## Salmo salar VIME Vimentin

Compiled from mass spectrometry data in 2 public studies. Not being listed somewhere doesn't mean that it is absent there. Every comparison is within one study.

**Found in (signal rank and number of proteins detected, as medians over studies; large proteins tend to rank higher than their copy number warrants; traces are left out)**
• pituitary gland	no. 12 of 9400 (1 study)
• telencephalon	no. 110 of 9700 (1 study)
• optic tectum	no. 180 of 9400 (1 study)
• medulla oblongata	no. 180 of 9100 (1 study)
• cerebellum	no. 210 of 9300 (1 study)
• skin mucus	no. 440 of 860 (1 study)